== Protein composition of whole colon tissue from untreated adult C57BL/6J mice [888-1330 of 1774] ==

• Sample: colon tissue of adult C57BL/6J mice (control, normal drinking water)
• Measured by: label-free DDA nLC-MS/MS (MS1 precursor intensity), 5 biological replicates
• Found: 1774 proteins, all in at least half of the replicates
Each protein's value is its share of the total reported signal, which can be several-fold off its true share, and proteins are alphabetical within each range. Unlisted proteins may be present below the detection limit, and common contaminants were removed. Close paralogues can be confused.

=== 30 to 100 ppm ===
Aacs (Acetoacetyl-CoA synthetase) [Q9D2R0]; Aars1 (Alanine--tRNA ligase, cytoplasmic) [Q8BGQ7]; Abcb1a (ATP-dependent translocase ABCB1) [P21447]; Abce1 (ATP-binding cassette sub-family E member 1) [P61222]; Abhd11 (sn-1-specific diacylglycerol lipase ABHD11) [Q8K4F5]; Abi1 (Abl interactor 1) [Q8CBW3]; Acad8 (Isobutyryl-CoA dehydrogenase, mitochondrial) [Q9D7B6]; Acad9 (Complex I assembly factor ACAD9, mitochondrial) [Q8JZN5]; Acadsb (Short/branched chain specific acyl-CoA dehydrogenase, mitochondrial) [Q9DBL1]; Acot2 (Acyl-coenzyme A thioesterase 2, mitochondrial) [Q9QYR9]; Acp6 (Lysophosphatidic acid phosphatase type 6) [Q8BP40]; Acsl1 (Long-chain-fatty-acid--CoA ligase 1) [P41216]; Acss2 (Acetyl-coenzyme A synthetase, cytoplasmic) [Q9QXG4]; Actr1a (Alpha-centractin) [P61164]; Actr1b (Beta-centractin) [Q8R5C5]; Adss2 (Adenylosuccinate synthetase isozyme 2) [P46664]; Afg3l2 (Mitochondrial inner membrane m-AAA protease component AFG3L2) [Q8JZQ2]; Ahcyl2 (Putative adenosylhomocysteinase 3) [Q68FL4]; Ahsa1 (Activator of 90 kDa heat shock protein ATPase homolog 1) [Q8BK64]; Aimp2 (Aminoacyl tRNA synthase complex-interacting multifunctional protein 2) [Q8R010]; Akr7a2 (Aflatoxin B1 aldehyde reductase member 2) [Q8CG76]; Aldh18a1 (Delta-1-pyrroline-5-carboxylate synthase) [Q9Z110]; Aldh1l2 (Mitochondrial 10-formyltetrahydrofolate dehydrogenase) [Q8K009]; Aldh3a2 (Aldehyde dehydrogenase family 3 member A2) [P47740]; Aldh4a1 (Delta-1-pyrroline-5-carboxylate dehydrogenase, mitochondrial) [Q8CHT0].
Aldh7a1 (Alpha-aminoadipic semialdehyde dehydrogenase) [Q9DBF1]; Aldoc (Fructose-bisphosphate aldolase C) [P05063]; Anp32b (Acidic leucine-rich nuclear phosphoprotein 32 family member B) [Q9EST5]; Anp32e (Acidic leucine-rich nuclear phosphoprotein 32 family member E) [P97822]; Ap2a2 (AP-2 complex subunit alpha-2) [P17427]; Ap2m1 (AP-2 complex subunit mu) [P84091]; Ap3m1 (AP-3 complex subunit mu-1) [Q9JKC8]; Apeh (Acylamino-acid-releasing enzyme) [Q8R146]; Apex1 (DNA repair nuclease/redox regulator APEX1) [P28352]; Apoh (Beta-2-glycoprotein 1) [Q01339]; Arf4 (ADP-ribosylation factor 4) [P61750]; Arf6 (ADP-ribosylation factor 6) [P62331]; Arfip1 (Arfaptin-1) [G5E8V9]; Arpc5l (Actin-related protein 2/3 complex subunit 5-like protein) [Q9D898]; As3mt (Arsenite methyltransferase) [Q91WU5]; Atl3 (Atlastin-3) [Q91YH5]; Atp6v1e1 (V-type proton ATPase subunit E 1) [P50518]; Bcat2 (Branched-chain-amino-acid aminotransferase, mitochondrial) [O35855]; Blmh (Bleomycin hydrolase) [Q8R016]; Blvrb (Flavin reductase (NADPH)) [Q923D2]; Bub3 (Mitotic checkpoint protein BUB3) [Q9WVA3]; Ca4 (Carbonic anhydrase 4) [Q64444]; Cacna2d1 (Voltage-dependent calcium channel subunit alpha-2/delta-1) [O08532]; Cacybp (Calcyclin-binding protein) [Q9CXW3]; Camk2d (Calcium/calmodulin-dependent protein kinase type II subunit delta) [Q6PHZ2].
Camk2g (Calcium/calmodulin-dependent protein kinase type II subunit gamma) [Q923T9]; Cand1 (Cullin-associated NEDD8-dissociated protein 1) [Q6ZQ38]; Cap2 (Adenylyl cyclase-associated protein 2) [Q9CYT6]; Capn1 (Calpain-1 catalytic subunit) [O35350]; Capns1 (Calpain small subunit 1) [O88456]; Caprin1 (Caprin-1) [Q60865]; Carhsp1 (Calcium-regulated heat stable protein 1) [Q9CR86]; Casp1 (Caspase-1) [P29452]; Casp7 (Caspase-7) [P97864]; Cat (Catalase) [P24270]; Cbr2 (Carbonyl reductase [NADPH] 2) [P08074]; Cbx1 (Chromobox protein homolog 1) [P83917]; Cbx5 (Chromobox protein homolog 5) [Q61686]; Cd2ap (CD2-associated protein) [Q9JLQ0]; Cd36 (Platelet glycoprotein 4) [Q08857]; Cd38 (ADP-ribosyl cyclase/cyclic ADP-ribose hydrolase 1) [P56528]; Cdh13 (Cadherin-13) [Q9WTR5]; Cela1 (Chymotrypsin-like elastase family member 1) [Q91X79]; Cela2a (Chymotrypsin-like elastase family member 2A) [P05208]; Ces2a (Pyrethroid hydrolase Ces2a) [Q8QZR3]; Chchd2 (Coiled-coil-helix-coiled-coil-helix domain-containing protein 2) [Q9D1L0]; Chga (Chromogranin-A) [P26339]; Cirbp (Cold-inducible RNA-binding protein) [P60824]; Clec3b (Tetranectin) [P43025]; Clic4 (Chloride intracellular channel protein 4) [Q9QYB1].
Clpp (ATP-dependent Clp protease proteolytic subunit, mitochondrial) [O88696]; Cnbp (CCHC-type zinc finger nucleic acid binding protein) [P53996]; Cnn2 (Calponin-2) [Q08093]; Cnn3 (Calponin-3) [Q9DAW9]; Cnnm4 (Metal transporter CNNM4) [Q69ZF7]; Col15a1 (Collagen alpha-1(XV) chain) [O35206]; Col18a1 (Collagen alpha-1(XVIII) chain) [P39061]; Comt (Catechol O-methyltransferase) [O88587]; Cops4 (COP9 signalosome complex subunit 4) [O88544]; Copz1 (Coatomer subunit zeta-1) [P61924]; Cp (Ceruloplasmin) [Q61147]; Cpne3 (Copine-3) [Q8BT60]; Cpt2 (Carnitine O-palmitoyltransferase 2, mitochondrial) [P52825]; Crk (Adapter molecule crk) [Q64010]; Csde1 (Cold shock domain-containing protein E1) [Q91W50]; Csnk2a1 (Casein kinase II subunit alpha) [Q60737]; Csnk2b (Casein kinase II subunit beta) [P67871]; Ctbp1 (C-terminal-binding protein 1) [O88712]; Cth (Cystathionine gamma-lyase) [Q8VCN5]; Ctrb1 (Chymotrypsinogen B) [Q9CR35]; Ctsa (Lysosomal protective protein) [P16675]; Ctsh (Pro-cathepsin H) [P49935]; Ctsz (Cathepsin Z) [Q9WUU7]; Cttn (Src substrate cortactin) [Q60598]; Cuta (Protein CutA) [Q9CQ89].
Cyp2c55 (Cytochrome P450 2C55) [Q9D816]; Czib (CXXC motif containing zinc binding protein) [Q8BHG2]; Dazap1 (DAZ-associated protein 1) [Q9JII5]; Dbnl (Drebrin-like protein) [Q62418]; Dcxr (L-xylulose reductase) [Q91X52]; Ddah2 (Putative hydrolase DDAH2) [Q99LD8]; Ddb1 (DNA damage-binding protein 1) [Q3U1J4]; Ddx39a (ATP-dependent RNA helicase DDX39A) [Q8VDW0]; Dek (Protein DEK) [Q7TNV0]; Dmbt1 (Scavenger receptor cysteine-rich domain-containing protein DMBT1) [Q60997]; Dnaja1 (DnaJ homolog subfamily A member 1) [P63037]; Dnajb11 (DnaJ homolog subfamily B member 11) [Q99KV1]; Dnajb4 (DnaJ homolog subfamily B member 4) [Q9D832]; Dnajc8 (DnaJ homolog subfamily C member 8) [Q6NZB0]; Dnm1l (Dynamin-1-like protein) [Q8K1M6]; Dpp3 (Dipeptidyl peptidase 3) [Q99KK7]; Dsg2 (Desmoglein-2) [O55111]; Dync1li2 (Cytoplasmic dynein 1 light intermediate chain 2) [Q6PDL0]; Ech1 (Delta(3,5)-Delta(2,4)-dienoyl-CoA isomerase, mitochondrial) [O35459]; Eea1 (Early endosome antigen 1) [Q8BL66]; Efemp1 (EGF-containing fibulin-like extracellular matrix protein 1) [Q8BPB5]; Eftud2 (116 kDa U5 small nuclear ribonucleoprotein component) [O08810]; Ehd1 (EH domain-containing protein 1) [Q9WVK4]; Eif1ax (Eukaryotic translation initiation factor 1A, X-chromosomal) [Q8BMJ3]; Eif2a (Eukaryotic translation initiation factor 2A) [Q8BJW6].
Eif2s2 (Eukaryotic translation initiation factor 2 subunit 2) [Q99L45]; Eif3a (Eukaryotic translation initiation factor 3 subunit A) [P23116]; Eif3b (Eukaryotic translation initiation factor 3 subunit B) [Q8JZQ9]; Eif3c (Eukaryotic translation initiation factor 3 subunit C) [Q8R1B4]; Eif3d (Eukaryotic translation initiation factor 3 subunit D) [O70194]; Eif3e (Eukaryotic translation initiation factor 3 subunit E) [P60229]; Eif3g (Eukaryotic translation initiation factor 3 subunit G) [Q9Z1D1]; Eif3h (Eukaryotic translation initiation factor 3 subunit H) [Q91WK2]; Eif3j2 (Eukaryotic translation initiation factor 3 subunit J-B) [Q66JS6]; Eif4a2 (Eukaryotic initiation factor 4A-II) [P10630]; Eif4a3 (Eukaryotic initiation factor 4A-III) [Q91VC3]; Eif4b (Eukaryotic translation initiation factor 4B) [Q8BGD9]; Eif4e (Eukaryotic translation initiation factor 4E) [P63073]; Eif4g1 (Eukaryotic translation initiation factor 4 gamma 1) [Q6NZJ6]; Elob (Elongin-B) [P62869]; Endog (Endonuclease G, mitochondrial) [O08600]; Entpd2 (Ectonucleoside triphosphate diphosphohydrolase 2) [O55026]; Epb41l2 (Band 4.1-like protein 2) [O70318]; Erh (Enhancer of rudimentary homolog) [P84089]; Erp44 (Endoplasmic reticulum resident protein 44) [Q9D1Q6]; Esyt1 (Extended synaptotagmin-1) [Q3U7R1]; Etf1 (Eukaryotic peptide chain release factor subunit 1) [Q8BWY3]; Ewsr1 (RNA-binding protein EWS) [Q61545]; Fahd1 (Oxaloacetate tautomerase FAHD1, mitochondrial) [Q8R0F8]; Fam114a1 (Protein Noxp20) [Q9D281].
FAM120A (Constitutive coactivator of PPAR-gamma-like protein 1) [Q6A0A9]; Farsa (Phenylalanine--tRNA ligase alpha subunit) [Q8C0C7]; Farsb (Phenylalanine--tRNA ligase beta subunit) [Q9WUA2]; Fau (Ubiquitin-like FUBI-ribosomal protein eS30 fusion protein) [P62862]; Fdps (Farnesyl pyrophosphate synthase) [Q920E5]; Fgb (Fibrinogen beta chain) [Q8K0E8]; Fgg (Fibrinogen gamma chain) [Q8VCM7]; Fmo2 (Dimethylaniline monooxygenase [N-oxide-forming] 2) [Q8K2I3]; Fubp1 (Far upstream element-binding protein 1) [Q91WJ8]; Galm (Galactose mutarotase) [Q8K157]; Gbp2 (Guanylate-binding protein 2) [Q9Z0E6]; Gda (Guanine deaminase) [Q9R111]; Gk (Glycerol kinase) [Q64516]; Glb1 (Beta-galactosidase) [P23780]; Glod5 (Glyoxalase domain-containing protein 5) [Q9D8I3]; Glrx5 (Glutaredoxin-related protein 5, mitochondrial) [Q80Y14]; Gmps (GMP synthase [glutamine-hydrolyzing]) [Q3THK7]; Gna13 (Guanine nucleotide-binding protein subunit alpha-13) [P27601]; Gnao1 (Guanine nucleotide-binding protein G(o) subunit alpha) [P18872]; Gnaq (Guanine nucleotide-binding protein G(q) subunit alpha) [P21279]; Gnas (Guanine nucleotide-binding protein G(s) subunit alpha isoforms XLas) [Q6R0H7]; Gng12 (Guanine nucleotide-binding protein G(I)/G(S)/G(O) subunit gamma-12) [Q9DAS9]; Gnpnat1 (Glucosamine 6-phosphate N-acetyltransferase) [Q9JK38]; Gorasp2 (Golgi reassembly-stacking protein 2) [Q99JX3]; Gpx4 (Phospholipid hydroperoxide glutathione peroxidase GPX4) [O70325].
Gsta3 (Glutathione S-transferase A3) [P30115]; Gsta4 (Glutathione S-transferase A4) [P24472]; Gstz1 (Maleylacetoacetate isomerase) [Q9WVL0]; Guk1 (Guanylate kinase) [Q64520]; H2-Ab1 (H-2 class II histocompatibility antigen, A beta chain) [P14483]; Hdhd2 (Haloacid dehalogenase-like hydrolase domain-containing protein 2) [Q3UGR5]; Hexa (Beta-hexosaminidase subunit alpha) [P29416]; Hibch (3-hydroxyisobutyryl-CoA hydrolase, mitochondrial) [Q8QZS1]; Hk2 (Hexokinase-2) [O08528]; Hmgb3 (High mobility group protein B3) [O54879]; Hmgcl (Hydroxymethylglutaryl-CoA lyase, mitochondrial) [P38060]; Hmgn5 (High mobility group nucleosome-binding domain-containing protein 5) [Q9JL35]; Hnrnpdl (Heterogeneous nuclear ribonucleoprotein D-like) [Q9Z130]; Hnrnph1 (Heterogeneous nuclear ribonucleoprotein H) [O35737]; Hnrnph2 (Heterogeneous nuclear ribonucleoprotein H2) [P70333]; Hsd17b8 ((3R)-3-hydroxyacyl-CoA dehydrogenase) [P50171]; Hspa4l (Heat shock 70 kDa protein 4L) [P48722]; Hspb7 (Heat shock protein beta-7) [P35385]; Hsph1 (Heat shock protein 105 kDa) [Q61699]; Iars1 (Isoleucine--tRNA ligase, cytoplasmic) [Q8BU30]; Iars2 (Isoleucine--tRNA ligase, mitochondrial) [Q8BIJ6]; Idi1 (Isopentenyl-diphosphate Delta-isomerase 1) [P58044]; Igkc (Immunoglobulin kappa constant) [P01837]; Insl5 (Insulin-like peptide INSL5) [Q9WUG6]; Iqgap2 (Ras GTPase-activating-like protein IQGAP2) [Q3UQ44].
Isoc1 (Isochorismatase domain-containing protein 1) [Q91V64]; Itga1 (Integrin alpha-1) [Q3V3R4]; Itga3 (Integrin alpha-3) [Q62470]; Itgav (Integrin alpha-V) [P43406]; Itpa (Inosine triphosphate pyrophosphatase) [Q9D892]; Kctd12 (BTB/POZ domain-containing protein KCTD12) [Q6WVG3]; Kgd4 (Alpha-ketoglutarate dehydrogenase component 4) [Q9CQX8]; Khdrbs1 (KH domain-containing, RNA-binding, signal transduction-associated protein 1) [Q60749]; Kras (GTPase KRas) [P32883]; Lamp1 (Lysosome-associated membrane glycoprotein 1) [P11438]; Lamp2 (Lysosome-associated membrane glycoprotein 2) [P17047]; Lamtor1 (Ragulator complex protein LAMTOR1) [Q9CQ22]; Lasp1 (LIM and SH3 domain protein 1) [Q61792]; Ldb3 (LIM domain-binding protein 3) [Q9JKS4]; Lgals3bp (Galectin-3-binding protein) [Q07797]; Lin7c (Protein lin-7 homolog C) [O88952]; Lman1 (Protein ERGIC-53) [Q9D0F3]; Lrp1 (Prolow-density lipoprotein receptor-related protein 1) [Q91ZX7]; Lsm2 (U6 snRNA-associated Sm-like protein LSm2) [O35900]; Lsm7 (U6 snRNA-associated Sm-like protein LSm7) [Q9CQQ8]; Ltf (Lactotransferrin) [P08071]; Lyve1 (Lymphatic vessel endothelial hyaluronic acid receptor 1) [Q8BHC0]; Mat2b (Methionine adenosyltransferase 2 subunit beta) [Q99LB6]; Mbnl2 (Muscleblind-like protein 2) [Q8C181]; Mccc2 (Methylcrotonoyl-CoA carboxylase beta chain, mitochondrial) [Q3ULD5].
Mcee (Methylmalonyl-CoA epimerase, mitochondrial) [Q9D1I5]; Mdp1 (Magnesium-dependent phosphatase 1) [Q9D967]; Me1 (NADP-dependent malic enzyme) [P06801]; Metap1 (Methionine aminopeptidase 1) [Q8BP48]; Mettl26 (Methyltransferase-like 26) [Q9DCS2]; Mgst3 (Glutathione S-transferase 3, mitochondrial) [Q9CPU4]; Micos13 (MICOS complex subunit MIC13) [Q8R404]; Misp (Mitotic interactor and substrate of PLK1) [Q9D279]; Mpo (Myeloperoxidase) [P11247]; Mpst (3-mercaptopyruvate sulfurtransferase) [Q99J99]; Msi2 (RNA-binding protein Musashi homolog 2) [Q920Q6]; Mtap (S-methyl-5'-thioadenosine phosphorylase) [Q9CQ65]; Mtch2 (Mitochondrial carrier homolog 2) [Q791V5]; Mug1 (Murinoglobulin-1) [P28665]; Mycbp (c-Myc-binding protein) [Q9EQS3]; Myo1d (Unconventional myosin-Id) [Q5SYD0]; Myo6 (Unconventional myosin-VI) [Q64331]; Nampt (Nicotinamide phosphoribosyltransferase) [Q99KQ4]; Nap1l4 (Nucleosome assembly protein 1-like 4) [Q78ZA7]; Napa (Alpha-soluble NSF attachment protein) [Q9DB05]; Nasp (Nuclear autoantigenic sperm protein) [Q99MD9]; Ndrg2 (Protein NDRG2) [Q9QYG0]; Ndufa12 (NADH dehydrogenase [ubiquinone] 1 alpha subcomplex subunit 12) [Q7TMF3]; Ndufa6 (NADH dehydrogenase [ubiquinone] 1 alpha subcomplex subunit 6) [Q9CQZ5]; Ndufab1 (Acyl carrier protein, mitochondrial) [Q9CR21].
Ndufb3 (NADH dehydrogenase [ubiquinone] 1 beta subcomplex subunit 3) [Q9CQZ6]; Ndufb5 (NADH dehydrogenase [ubiquinone] 1 beta subcomplex subunit 5, mitochondrial) [Q9CQH3]; Ndufb9 (NADH dehydrogenase [ubiquinone] 1 beta subcomplex subunit 9) [Q9CQJ8]; Ndufs7 (NADH dehydrogenase [ubiquinone] iron-sulfur protein 7, mitochondrial) [Q9DC70]; Nedd4 (E3 ubiquitin-protein ligase NEDD4) [P46935]; Nipsnap1 (Protein NipSnap homolog 1) [O55125]; Nono (Non-POU domain-containing octamer-binding protein) [Q99K48]; Nptn (Neuroplastin) [P97300]; Nudt21 (Cleavage and polyadenylation specificity factor subunit 5) [Q9CQF3]; Numa1 (Nuclear mitotic apparatus protein 1) [E9Q7G0]; Otub1 (Ubiquitin thioesterase OTUB1) [Q7TQI3]; Pafah1b1 (Platelet-activating factor acetylhydrolase IB subunit beta) [P63005]; Pafah1b2 (Platelet-activating factor acetylhydrolase IB subunit alpha2) [Q61206]; Pafah1b3 (Platelet-activating factor acetylhydrolase IB subunit alpha1) [Q61205]; Paics (Bifunctional phosphoribosylaminoimidazole carboxylase/phosphoribosylaminoimidazole succinocarboxamide synthetase) [Q9DCL9]; Papss1 (Bifunctional 3'-phosphoadenosine 5'-phosphosulfate synthase 1) [Q60967]; Pcp4 (Calmodulin regulator protein PCP4) [P63054]; Pcsk1n (ProSAAS) [Q9QXV0]; Pdcd5 (Programmed cell death protein 5) [P56812]; Pdhx (Pyruvate dehydrogenase protein X component, mitochondrial) [Q8BKZ9]; Pdia5 (Protein disulfide-isomerase A5) [Q921X9]; Pef1 (Peflin) [Q8BFY6]; Penk (Proenkephalin-A) [P22005]; Pfas (Phosphoribosylformylglycinamidine synthase) [Q5SUR0]; Pfdn2 (Prefoldin subunit 2) [O70591].
Pfkl (ATP-dependent 6-phosphofructokinase, liver type) [P12382]; Pfn2 (Profilin-2) [Q9JJV2]; Pgm3 (Phosphoacetylglucosamine mutase) [Q9CYR6]; Pitpna (Phosphatidylinositol transfer protein alpha isoform) [P53810]; Pklr (Pyruvate kinase PKLR) [P53657]; Plbd1 (Phospholipase B-like 1) [Q8VCI0]; Plcb3 (1-phosphatidylinositol 4,5-bisphosphate phosphodiesterase beta-3) [P51432]; Plcd1 (1-phosphatidylinositol 4,5-bisphosphate phosphodiesterase delta-1) [Q8R3B1]; Plgrkt (Plasminogen receptor (KT)) [Q9D3P8]; Plin3 (Perilipin-3) [Q9DBG5]; Plxnb2 (Plexin-B2) [B2RXS4]; Pnliprp1 (Inactive pancreatic lipase-related protein 1) [Q5BKQ4]; Por (NADPH--cytochrome P450 reductase) [P37040]; Ppid (Peptidyl-prolyl cis-trans isomerase D) [Q9CR16]; Ppil1 (Peptidyl-prolyl cis-trans isomerase-like 1) [Q9D0W5]; Ppp1ca (Serine/threonine-protein phosphatase PP1-alpha catalytic subunit) [P62137]; Ppp1r7 (Protein phosphatase 1 regulatory subunit 7) [Q3UM45]; Psmb2 (Proteasome subunit beta type-2) [Q9R1P3]; Psmb3 (Proteasome subunit beta type-3) [Q9R1P1]; Psmb4 (Proteasome subunit beta type-4) [P99026]; Psmb6 (Proteasome subunit beta type-6) [Q60692]; Psmb7 (Proteasome subunit beta type-7) [P70195]; Psmc1 (26S proteasome regulatory subunit 4) [P62192]; Psmd1 (26S proteasome non-ATPase regulatory subunit 1) [Q3TXS7]; Psmd14 (26S proteasome non-ATPase regulatory subunit 14) [O35593].
Psmd2 (26S proteasome non-ATPase regulatory subunit 2) [Q8VDM4]; Psmd5 (26S proteasome non-ATPase regulatory subunit 5) [Q8BJY1]; Psmd6 (26S proteasome non-ATPase regulatory subunit 6) [Q99JI4]; Psmd7 (26S proteasome non-ATPase regulatory subunit 7) [P26516]; Psme2 (Proteasome activator complex subunit 2) [P97372]; Ptbp3 (Polypyrimidine tract-binding protein 3) [Q8BHD7]; Ptgr1 (Prostaglandin reductase 1) [Q91YR9]; Ptgr2 (Prostaglandin reductase 2) [Q8VDQ1]; Ptgr3 (Prostaglandin reductase-3) [Q8BGC4]; Puf60 (Poly(U)-binding-splicing factor PUF60) [Q3UEB3]; Pura (Transcriptional activator protein Pur-alpha) [P42669]; Pxn (Paxillin) [Q8VI36]; Rab1b (Ras-related protein Rab-1B) [Q9D1G1]; Rab5c (Ras-related protein Rab-5C) [P35278]; Rab6a (Ras-related protein Rab-6A) [P35279]; Rab8a (Ras-related protein Rab-8A) [P55258]; Ralb (Ras-related protein Ral-B) [Q9JIW9]; Rangap1 (Ran GTPase-activating protein 1) [P46061]; Rap1a (Ras-related protein Rap-1A) [P62835]; Rap1b (Ras-related protein Rap-1b) [Q99JI6]; Rbbp4 (Histone-binding protein RBBP4) [Q60972]; Rbbp9 (Serine hydrolase RBBP9) [O88851]; Rbm39 (RNA-binding protein 39) [Q8VH51]; Rbm8a (RNA-binding protein 8A) [Q9CWZ3]; Rcc1 (Regulator of chromosome condensation) [Q8VE37].
Rcc2 (Protein RCC2) [Q8BK67]; Rdx (Radixin) [P26043]; Rexo2 (Oligoribonuclease, mitochondrial) [Q9D8S4]; Rfk (Riboflavin kinase) [Q8CFV9]; Rpe (Ribulose-phosphate 3-epimerase) [Q8VEE0]; Rpl14 (Large ribosomal subunit protein eL14) [Q9CR57]; Rpl21 (Large ribosomal subunit protein eL21) [O09167]; Rpl26 (Large ribosomal subunit protein uL24) [P61255]; Rpl27a (Large ribosomal subunit protein uL15) [P14115]; Rpl32 (Large ribosomal subunit protein eL32) [P62911]; Rpl8 (Large ribosomal subunit protein uL2) [P62918]; Rps5 (Small ribosomal subunit protein uS7) [P97461]; Rps6ka1 (Ribosomal protein S6 kinase alpha-1) [P18653]; Rps6ka3 (Ribosomal protein S6 kinase alpha-3) [P18654]; Rps9 (Small ribosomal subunit protein uS4) [Q6ZWN5]; Rtn4 (Reticulon-4) [Q99P72]; S100a14 (Protein S100-A14) [Q9D2Q8]; S100a6 (Protein S100-A6) [P14069]; Sbds (Ribosome maturation protein SBDS) [P70122]; Scfd1 (Sec1 family domain-containing protein 1) [Q8BRF7]; Sdf2l1 (Stromal cell-derived factor 2-like protein 1) [Q9ESP1]; Sec13 (Protein SEC13 homolog) [Q9D1M0]; Septin11 (Septin-11) [Q8C1B7]; Septin6 (Septin-6) [Q9R1T4]; Serpinc1 (Antithrombin-III) [P32261].
Sf3b3 (Splicing factor 3B subunit 3) [Q921M3]; Sfxn1 (Sideroflexin-1) [Q99JR1]; Sfxn3 (Sideroflexin-3) [Q91V61]; Sgcd (Delta-sarcoglycan) [P82347]; Sgta (Small glutamine-rich tetratricopeptide repeat-containing protein alpha) [Q8BJU0]; Shmt2 (Serine hydroxymethyltransferase, mitochondrial) [Q9CZN7]; Slc12a2 (Solute carrier family 12 member 2) [P55012]; Slc25a11 (Mitochondrial 2-oxoglutarate/malate carrier protein) [Q9CR62]; Slc25a12 (Electrogenic aspartate/glutamate antiporter SLC25A12, mitochondrial) [Q8BH59]; Sncg (Gamma-synuclein) [Q9Z0F7]; Snrnp70 (U1 small nuclear ribonucleoprotein 70 kDa) [Q62376]; Snrpa1 (U2 small nuclear ribonucleoprotein A') [P57784]; Snrpc (U1 small nuclear ribonucleoprotein C) [Q62241]; Snrpd1 (Small nuclear ribonucleoprotein Sm D1) [P62315]; Sntb2 (Beta-2-syntrophin) [Q61235]; Snx12 (Sorting nexin-12) [O70493]; Snx3 (Sorting nexin-3) [O70492]; Srsf5 (Serine/arginine-rich splicing factor 5) [O35326]; Srsf6 (Serine/arginine-rich splicing factor 6) [Q3TWW8]; Ssr1 (Translocon-associated protein subunit alpha) [Q9CY50]; Ssr4 (Translocon-associated protein subunit delta) [Q62186]; St6galnac6 (Alpha-N-acetylgalactosaminide alpha-2,6-sialyltransferase 6) [Q9JM95]; Stard10 (START domain-containing protein 10) [Q9JMD3]; Stat1 (Signal transducer and activator of transcription 1) [P42225]; Stim1 (Stromal interaction molecule 1) [P70302].
Stoml2 (Stomatin-like protein 2, mitochondrial) [Q99JB2]; Strap (Serine-threonine kinase receptor-associated protein) [Q9Z1Z2]; Svil (Supervillin) [Q8K4L3]; Sycn (Syncollin) [Q8VCK7]; Tars1 (Threonine--tRNA ligase 1, cytoplasmic) [Q9D0R2]; Tax1bp3 (Tax1-binding protein 3) [Q9DBG9]; Tbca (Tubulin-specific chaperone A) [P48428]; Tcea1 (Transcription elongation factor A protein 1) [P10711]; Tgfbi (Transforming growth factor-beta-induced protein ig-h3) [P82198]; Thop1 (Thimet oligopeptidase) [Q8C1A5]; Timm8a1 (Mitochondrial import inner membrane translocase subunit Tim8 A) [Q9WVA2]; Timm9 (Mitochondrial import inner membrane translocase subunit Tim9) [Q9WV98]; Tinagl1 (Tubulointerstitial nephritis antigen-like) [Q99JR5]; Tjp2 (Tight junction protein 2) [Q9Z0U1]; Tm9sf2 (Transmembrane 9 superfamily member 2) [P58021]; Tmem43 (Transmembrane protein 43) [Q9DBS1]; Tnc (Tenascin) [Q80YX1]; Tomm70 (Mitochondrial import receptor subunit TOM70) [Q9CZW5]; Tpd52l2 (Tumor protein D54) [Q9CYZ2]; Tppp (Tubulin polymerization-promoting protein) [Q7TQD2]; Tra2b (Transformer-2 protein homolog beta) [P62996]; Tradd (Tumor necrosis factor receptor type 1-associated DEATH domain protein) [Q3U0V2]; Tsfm (Elongation factor Ts, mitochondrial) [Q9CZR8]; Twf1 (Twinfilin-1) [Q91YR1]; Txn2 (Thioredoxin, mitochondrial) [P97493].
Txndc12 (Thioredoxin domain-containing protein 12) [Q9CQU0]; Uap1 (UDP-N-acetylhexosamine pyrophosphorylase) [Q91YN5]; Ube2v1 (Ubiquitin-conjugating enzyme E2 variant 1) [Q9CZY3]; Upf1 (Regulator of nonsense transcripts 1) [Q9EPU0]; Uso1 (General vesicular transport factor p115) [Q9Z1Z0]; Usp14 (Ubiquitin carboxyl-terminal hydrolase 14) [Q9JMA1]; Vapa (Vesicle-associated membrane protein-associated protein A) [Q9WV55]; Vapb (Vesicle-associated membrane protein-associated protein B) [Q9QY76]; Vip (VIP peptides) [P32648]; Vps29 (Vacuolar protein sorting-associated protein 29) [Q9QZ88]; Vps4b (Vacuolar protein sorting-associated protein 4B) [P46467]; Wasf2 (Actin-binding protein WASF2) [Q8BH43]; Xpnpep1 (Xaa-Pro aminopeptidase 1) [Q6P1B1]; Yars1 (Tyrosine--tRNA ligase, cytoplasmic) [Q91WQ3]; Zyx (Zyxin) [Q62523].

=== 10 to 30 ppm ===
Api5 (Apoptosis inhibitor 5) [O35841]; Atp12a (Potassium-transporting ATPase alpha chain 2) [Q9Z1W8]; Atp2b1 (Plasma membrane calcium-transporting ATPase 1) [G5E829]; Chmp3 (Charged multivesicular body protein 3) [Q9CQ10]; Cpa2 (Carboxypeptidase A2) [Q504N0]; Cpt1a (Carnitine O-palmitoyltransferase 1, liver isoform) [P97742]; Cst3 (Cystatin-C) [P21460]; Dhrs11 (Dehydrogenase/reductase SDR family member 11) [Q3U0B3]; Get3 (ATPase GET3) [O54984]; Gmppa (Mannose-1-phosphate guanylyltransferase regulatory subunit alpha) [Q922H4]; H1-1 (Histone H1.1) [P43275]; H1-5 (Histone H1.5) [P43276]; Hsd17b2 (Estradiol 17-beta-dehydrogenase 2) [P51658]; Itga7 (Integrin alpha-7) [Q61738]; Maob (Amine oxidase [flavin-containing] B) [Q8BW75]; Msra (Mitochondrial peptide methionine sulfoxide reductase) [Q9D6Y7]; Nucb2 (Nucleobindin-2) [P81117]; Pabpn1 (Polyadenylate-binding protein 2) [Q8CCS6]; Pdcd10 (Programmed cell death protein 10) [Q8VE70]; Prep (Prolyl endopeptidase) [Q9QUR6]; Psmb8 (Proteasome subunit beta type-8) [P28063]; Psmd9 (26S proteasome non-ATPase regulatory subunit 9) [Q9CR00]; Rab5b (Ras-related protein Rab-5B) [P61021].
Rcn2 (Reticulocalbin-2) [Q8BP92]; Sephs1 (Selenide, water dikinase 1) [Q8BH69]; Snx6 (Sorting nexin-6) [Q6P8X1]; Tpp1 (Tripeptidyl-peptidase 1) [O89023]; Ufc1 (Ubiquitin-fold modifier-conjugating enzyme 1) [Q9CR09].